# RS31A, Serine/arginine-rich splicing factor RS31A in Arabidopsis thaliana

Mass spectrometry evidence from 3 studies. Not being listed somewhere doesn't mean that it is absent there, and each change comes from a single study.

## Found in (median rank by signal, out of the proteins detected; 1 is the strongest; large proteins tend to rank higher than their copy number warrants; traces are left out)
• mature pollen [no. 580 of 3700 (1 study)]
• cell suspension culture [no. 3300 of 4800 (1 study)]

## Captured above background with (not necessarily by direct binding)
• AtGRP7 RNA-bait pull-downs from nuclear protein extract of Arabidopsis thaliana seedlings vs empty-bead pull-downs from nuclear protein extract of Arabidopsis thaliana seedlings | AtGRP7 RNA bait pull-down vs empty beads | quantified only in AtGRP7 RNA bait (n=4)